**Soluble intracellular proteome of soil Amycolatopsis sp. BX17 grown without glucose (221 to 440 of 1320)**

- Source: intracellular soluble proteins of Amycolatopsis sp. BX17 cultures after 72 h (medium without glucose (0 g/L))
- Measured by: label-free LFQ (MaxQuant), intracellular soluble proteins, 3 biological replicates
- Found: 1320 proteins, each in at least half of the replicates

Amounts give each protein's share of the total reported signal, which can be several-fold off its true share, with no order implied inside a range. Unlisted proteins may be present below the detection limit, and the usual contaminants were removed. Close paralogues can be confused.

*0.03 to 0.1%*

| symbol | protein |
| --- | --- |
| acpP | Acyl carrier protein |
| apt | Adenine phosphoribosyltransferase |
| aspS | Aspartate--tRNA(Asp/Asn) ligase |
| C791_0006 | Preprotein translocase subunit SecA |
| C791_0011 | Arginine deiminase |
| C791_0055 | Hydrolase |
| C791_0056 | Putative aminotransferase |
| C791_0077 | 4-keto-6-deoxy-N-Acetyl-D-hexosaminyl-(Lipid carrier) aminotransferase |
| C791_0105 | Galactofuranosyl transferase |
| C791_0119 | Bacterial proteasome activator |
| C791_0331 | Transmembrane protein |
| C791_0387 | Sulfur carrier protein adenylyltransferase ThiF |
| C791_0416 | MoxR-like ATPase |
| C791_0436 | Biotin carboxylase of acetyl-CoA carboxylase |
| C791_0441 | Glycerol-3-phosphate dehydrogenase |
| C791_0494 | Thioredoxin domain-containing protein EC-YbbN |
| C791_0502 | ABC transporter, ATP-binding protein |
| C791_0602 | Glutamine synthetase type I |
| C791_0750 | Lipid droplet-associated protein |
| C791_0754 | Fructose-1,6-bisphosphatase |
| C791_0767 | Inosine-5-monophosphate dehydrogenase |
| C791_0862 | Ferredoxin reductase |
| C791_0901 | Carbon monoxide dehydrogenase large chain |
| C791_0902 | Carbon monoxide dehydrogenase medium chain |
| C791_0940 | Cell division protein FtsX |
| C791_1016 | CTP synthase |
| C791_1192 | Uncharacterized protein |
| C791_1205 | DNA-binding response regulator, LuxR family |
| C791_1400 | Transcriptional regulator, AsnC family |
| C791_1416 | Zn-dependent protease with chaperone function |
| C791_1511 | RNA-binding protein Jag |
| C791_1518 | 6-phosphogluconate dehydrogenase, decarboxylating |
| C791_1581 | Enoyl-CoA hydratase |
| C791_1596 | FHA domain-containing protein |
| C791_1598 | BFN domain-containing protein |
| C791_1633 | MoxR-like ATPase |
| C791_1645 | Acetoacetyl-CoA reductase |
| C791_1646 | Enoyl-[acyl-carrier-protein] reductase |
| C791_1671 | Methylated-DNA--protein-cysteine methyltransferase |
| C791_1680 | Malonyl CoA-acyl carrier protein transacylase |
| C791_1683 | 3-oxoacyl-[acyl-carrier-protein] synthase 2 |
| C791_1718 | GCN5-related N-acetyltransferase |
| C791_1727 | ATP-dependent RNA helicase |
| C791_1732 | NADPH-dependent mycothiol reductase Mtr |
| C791_1817 | Uricase |
| C791_1942 | DUF664 domain-containing protein |
| C791_1955 | Oxidoreductase |
| C791_1975 | N5,N10-methylenetetrahydromethanopterin reductase |
| C791_1976 | DUF885 domain-containing protein |
| C791_1993 | Putative cell division protein |
| C791_2007 | Phospho-2-dehydro-3-deoxyheptonate aldolase |
| C791_2111 | Cytosol aminopeptidase PepA |
| C791_2197 | Biotin-protein ligase |
| C791_2252 | Putative two-component system response regulator |
| C791_2314 | Aldehyde dehydrogenase |
| C791_2320 | Acetyl-coenzyme A synthetase |
| C791_2334 | Methionine--tRNA ligase |
| C791_2442 | 3-ketoacyl-CoA thiolase |
| C791_2443 | Cystathionine beta-synthase |
| C791_2448 | Cystathionine gamma-lyase |
| C791_2464 | DoxX family protein |
| C791_2517 | Amidohydrolase 3 domain-containing protein |
| C791_2518 | Enoyl-CoA hydratase |
| C791_2524 | 4-phosphopantetheinyl transferase |
| C791_2534 | Formaldehyde dehydrogenase MscR |
| C791_2648 | Putative isomerase yddE, PhzC-PhzF family |
| C791_2665 | NADP-dependent malic enzyme |
| C791_2741 | MoxR-like ATPase |
| C791_2886 | 4-aminobutyraldehyde dehydrogenase |
| C791_2888 | Agmatinase |
| C791_2891 | Two-component system response regulator |
| C791_2911 | Hemoprotein HemQ |
| C791_2953 | Peptidase |
| C791_2972 | Phosphoenolpyruvate-dihydroxyacetone phosphotransferase |
| C791_3010 | Cob(I)alamin adenosyltransferase PduO |
| C791_3095 | Omega-amino acid--pyruvate aminotransferase |
| C791_3128 | Thiamine pyrophosphate-requiring enzyme |
| C791_3153 | Methylcrotonyl-CoA carboxylase biotin-containing subunit |
| C791_3154 | Methylcrotonyl-CoA carboxylase carboxyl transferase subunit |
| C791_3218 | Putative Dimethylglycine oxidase |
| C791_3219 | Glycine/D-amino acid oxidase |
| C791_3281 | Dipeptide transport ATP-binding protein DppD |
| C791_3314 | Response regulator |
| C791_3427 | S-adenosyl methyltransferase |
| C791_3482 | Ribose ABC transporter, periplasmic ribose-binding protein RbsB |
| C791_3653 | DUF1542 domain-containing protein |
| C791_3664 | Histidine kinase |
| C791_3745 | Ribonuclease E |
| C791_3803 | Beta-lactamase class C protein |
| C791_3818 | Methylmalonate-semialdehyde dehydrogenase |
| C791_3921 | 5-methyltetrahydropteroyltriglutamate--homocysteine methyltransferase |
| C791_3963 | Probable transcriptional regulatory protein C791_3963 |
| C791_4015 | Metallo-beta-lactamase superfamily protein |
| C791_4046 | Acylamino-acid-releasing enzyme |
| C791_4120 | Glutamyl-tRNA synthetase |
| C791_4210 | DUF4333 domain-containing protein |
| C791_4214 | GNAT family N-acetyltransferase |
| C791_4216 | DNA polymerase I |
| C791_4690 | Putative ABC transporter substrate-binding protein |
| C791_4704 | Transcriptional regulator, AsnC family |
| C791_4749 | Cell division initiation protein |
| C791_4765 | Putative transmembrane protein |
| C791_4766 | Glutamine synthetase family protein |
| C791_4769 | Short-chain dehydrogenase |
| C791_4877 | Secreted protein |
| C791_5334 | 3-hydroxyacyl-CoA dehydrogenase |
| C791_5600 | DUF5302 domain-containing protein |
| C791_5667 | Peroxidase |
| C791_5824 | 3-hydroxyisobutyrate dehydrogenase |
| C791_5831 | Methylisocitrate lyase |
| C791_5987 | Ferredoxin reductase |
| C791_6092 | NADH-ubiquinone oxidoreductase chain E |
| C791_6116 | Octaprenyl-diphosphate synthase |
| C791_6118 | 2-oxoglutarate oxidoreductase, beta subunit |
| C791_6190 | Aminotransferase |
| C791_6464 | DNA topoisomerase (ATP-hydrolyzing) |
| C791_6480 | Ubiquinol-cytochrome C reductase iron-sulfur subunit |
| C791_6484 | Putative two-component system response regulator |
| C791_6492 | Asparagine synthetase |
| C791_6513 | Putative oxidoreductase |
| C791_6522 | Putative monooxygenase |
| C791_6529 | Cold shock protein CspD |
| C791_6588 | Fumarate hydratase class I |
| C791_6605 | Xylose ABC transporter, periplasmic xylose-binding protein XylF |
| C791_6615 | DNA-binding response regulator, LuxR family |
| C791_6683 | Iron-dependent repressor IdeR/DtxR |
| C791_6714 | ATPase involved in DNA repair |
| C791_6729 | Succinate dehydrogenase flavoprotein subunit |
| C791_6753 | Dipeptidyl carboxypeptidase Dcp |
| C791_6846 | Alkyl hydroperoxide reductase subunit C-like protein |
| C791_6857 | Hydrolase, CocE/NonD family |
| C791_6907 | SIS domain-containing protein |
| C791_6911 | Helix-turn-helix domain-containing protein |
| C791_6936 | Iron-sulfur cluster assembly protein SufD |
| C791_6948 | Peptidyl-prolyl cis-trans isomerase |
| C791_6953 | Glucose-6-phosphate isomerase |
| C791_7014 | Aminopeptidase YpdF |
| C791_7070 | Putative two-component system response regulator |
| C791_7093 | Diaminobutyrate--2-oxoglutarate transaminase |
| C791_7148 | Trehalose-6-phosphate phosphatase |
| C791_7155 | CarD-like transcriptional regulator |
| C791_7266 | Dihydrolipoamide dehydrogenase |
| C791_7298 | Deoxyribose-phosphate aldolase |
| C791_7299 | Aldehyde dehydrogenase |
| C791_7325 | Succinate dehydrogenase flavoprotein subunit |
| C791_7326 | Succinate dehydrogenase iron-sulfur protein |
| C791_7363 | Cytochrome c oxidase subunit 1 |
| C791_7381 | Molybdopterin converting factor small subunit |
| C791_7448 | PEP phosphonomutase |
| C791_7601 | MBL fold metallo-hydrolase |
| C791_7662 | Phosphate-specific transport system accessory protein PhoU |
| C791_7757 | Pyruvate kinase |
| C791_7851 | UDP-N-acetylglucosamine 2-epimerase |
| C791_7948 | Ferroxidase |
| C791_8155 | Carboxypeptidase T |
| C791_8194 | Inosine-5-monophosphate dehydrogenase |
| C791_8330 | ESAT-6-like protein |
| C791_8497 | Transcriptional regulator, AsnC family |
| carB | Carbamoyl-phosphate synthase large chain |
| dapD | 2,3,4,5-tetrahydropyridine-2,6-dicarboxylate N-succinyltransferase |
| ffh | Signal recognition particle protein |
| fgd | F420-dependent glucose-6-phosphate dehydrogenase |
| frr | Ribosome-recycling factor |
| ftsE | Cell division ATP-binding protein FtsE |
| ftsZ | Cell division protein FtsZ |
| fumC | Fumarate hydratase class II |
| gatB | Aspartyl/glutamyl-tRNA(Asn/Gln) amidotransferase subunit B |
| gcvT | Aminomethyltransferase |
| glmM | Phosphoglucosamine mutase |
| glpK | Glycerol kinase |
| gyrB | DNA gyrase subunit B |
| hemC | Porphobilinogen deaminase |
| hemL | Glutamate-1-semialdehyde 2,1-aminomutase |
| hutU | Urocanate hydratase |
| ileS | Isoleucine--tRNA ligase |
| infA | Translation initiation factor IF-1 |
| kbl | 2-amino-3-ketobutyrate coenzyme A ligase |
| leuS | Leucine--tRNA ligase |
| map | Methionine aminopeptidase |
| mshD | Mycothiol acetyltransferase |
| msrA | Peptide methionine sulfoxide reductase MsrA |
| nuoC | NADH-quinone oxidoreductase subunit C |
| nuoD | NADH-quinone oxidoreductase subunit D |
| nuoI | NADH-quinone oxidoreductase subunit I |
| pgk | Phosphoglycerate kinase |
| ppa | Inorganic pyrophosphatase |
| pup | Prokaryotic ubiquitin-like protein Pup |
| purA | Adenylosuccinate synthetase |
| purH | Bifunctional purine biosynthesis protein PurH |
| rbfA | Ribosome-binding factor A |
| ribH | 6,7-dimethyl-8-ribityllumazine synthase |
| rimP | Ribosome maturation factor RimP |
| rnj | Ribonuclease J |
| rph | Ribonuclease PH |
| rplK | 50S ribosomal protein L11 |
| rplU | 50S ribosomal protein L21 |
| rplW | 50S ribosomal protein L23 |
| rplY | 50S ribosomal protein L25 |
| rpmA | 50S ribosomal protein L27 |
| rpmD | 50S ribosomal protein L30 |
| rpmI | 50S ribosomal protein L35 |
| rpsF | 30S ribosomal protein S6 |
| rpsK | 30S ribosomal protein S11 |
| rpsQ | 30S ribosomal protein S17 |
| rpsS | 30S ribosomal protein S19 |
| secY | Protein translocase subunit SecY |
| serC | Phosphoserine aminotransferase |
| tal | Transaldolase |
| thrS | Threonine--tRNA ligase |
| valS | Valine--tRNA ligase |
| ychF | Ribosome-binding ATPase YchF |
| zwf | Glucose-6-phosphate 1-dehydrogenase |

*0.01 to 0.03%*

| gene | protein |
| --- | --- |
| C791_0606 | ATP-dependent RNA helicase |
| C791_1003 | TPR-repeat-containing protein |
| C791_3309 | Methylated-DNA--protein-cysteine methyltransferase |
| C791_3673 | Oxidoreductase of aldo/keto reductase |
| guaA | GMP synthase [glutamine-hydrolyzing] |
| idi | Isopentenyl-diphosphate Delta-isomerase |
| nuoB | NADH-quinone oxidoreductase subunit B |
| trpD | Anthranilate phosphoribosyltransferase |